Title: Coiled-coil domain containing 30 (Ccdc30), Rattus norvegicus

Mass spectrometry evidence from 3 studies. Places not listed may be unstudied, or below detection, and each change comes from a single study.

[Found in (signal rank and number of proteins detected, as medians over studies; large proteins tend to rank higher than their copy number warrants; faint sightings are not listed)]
- plantaris muscle: rank 130 of 1100 (1 study)
- spermatids: rank 710 of 4200 (1 study)
- spermatocytes: rank 1200 of 4300 (1 study)
- testis: rank 1900 of 5600 (1 study)
- lung: rank 2000 of 5100 (1 study)
- Sertoli cells: rank 2700 of 4400 (1 study)